Title: acpP (Acyl carrier protein), Proteus mirabilis

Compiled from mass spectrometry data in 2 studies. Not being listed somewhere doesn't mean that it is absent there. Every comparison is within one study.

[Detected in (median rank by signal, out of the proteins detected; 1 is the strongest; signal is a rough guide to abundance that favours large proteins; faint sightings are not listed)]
biofilm (Proteus mirabilis with Escherichia coli with Enterococcus faecalis)	rank 14 of 5700 (1 study)
biofilm (Proteus mirabilis with Escherichia coli)	rank 36 of 5300 (1 study)
biofilm (Proteus mirabilis with Enterococcus faecalis)	rank 45 of 5000 (1 study)
cultured cells	rank 500 of 1700 (1 study)